**Drosophila melanogaster Heterogeneous nuclear ribonucleoprotein 27C (Hrb27C)**

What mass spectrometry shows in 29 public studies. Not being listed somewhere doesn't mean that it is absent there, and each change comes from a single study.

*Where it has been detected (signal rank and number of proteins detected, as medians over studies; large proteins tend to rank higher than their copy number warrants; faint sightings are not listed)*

- S2 cells	#180 of 1400 (1 study)
- S2R+ cells	#380 of 4200 (1 study)
- S2 cells (Drosophila melanogaster with Cricket paralysis virus)	#220 of 1400 (1 study)
- head	#610 of 4600 (4 studies, 270 to 1300)
- testis	#730 of 5700 (1 study)
- trachea	#260 of 700 (1 study)
- flight muscle	#690 of 2200 (1 study)
- midgut	#550 of 1400 (3 studies, 530 to 790)
- embryo	#600 of 1600 (1 study)
- whole body	#1100 of 4900 (2 studies, 560 to 1500)
- preblastoderm embryo extract	#760 of 2500 (1 study)
- female reproductive tract	#640 of 1700 (1 study)
- larva	#1100 of 5100 (2 studies, 980 to 1300)
- prepupa	#1300 of 6900 (1 study)
- male accessory gland	#630 of 1500 (1 study)

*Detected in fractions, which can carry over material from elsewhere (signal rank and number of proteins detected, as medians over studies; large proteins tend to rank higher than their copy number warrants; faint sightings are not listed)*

- ovarian somatic cells, chromatin	#49 of 690 (1 study)
- L2-4 cells, soluble nuclear extract	#150 of 3800 (1 study)
- L2-4 cells, chromatin	#160 of 3400 (1 study)
- Kc167 cells, nucleus	#180 of 3600 (1 study)
- L2-4 cells, membranes	#240 of 3900 (1 study)
- L2-4 cells, cytoplasm	#230 of 3300 (1 study)
- embryo, nucleus	#360 of 3600 (1 study)
- L2-4 cells, final pellet	#350 of 3300 (1 study)
- brain, mitochondria	#480 of 2000 (1 study)

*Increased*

- salm knockdown vs wild type — indirect flight muscles of adult Drosophila melanogaster — 2.4× (n=2)

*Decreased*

- germ-free vs conventionally reared — whole Drosophila melanogaster flies — 3.2× (n=3)

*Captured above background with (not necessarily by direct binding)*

- Hrp48-GFP pull-down vs GFP alone — anti-GFP pull-downs from ovaries of transgenic Drosophila melanogaster flies — 340× (n=3)
- V5-Unr wild type pull-down vs empty vector pull-down — anti-V5 pull-downs from Drosophila SL2 cells depleted of endogenous Unr and transfected with V5-tagged Unr constructs or empty vector, UV crosslinked — 2.8× (n=3)
- Myc-Mkrn1 pull-down vs Myc-GFP pull-down — anti-Myc pull-downs from Drosophila S2R+ cells — 4.3× (n=3, technical repeats)
- SmD3::HA pull-down vs no-tag control — anti-HA pull-downs from wing imaginal discs of third-instar Drosophila melanogaster larvae — 8.6× (n=4)

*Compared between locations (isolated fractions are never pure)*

- jump muscle vs flight muscle — Drosophila melanogaster — 2.5× higher (n=2)

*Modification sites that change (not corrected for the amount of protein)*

- K390 SUMOylation (diGly remnant on lysine) (P48809): 6xHis-SUMO-TR pull-down vs wild-type control pull-down — ovaries of adult Drosophila melanogaster, Ni-affinity purified and K-GG enriched — quantified only in His-SUMO (n=3)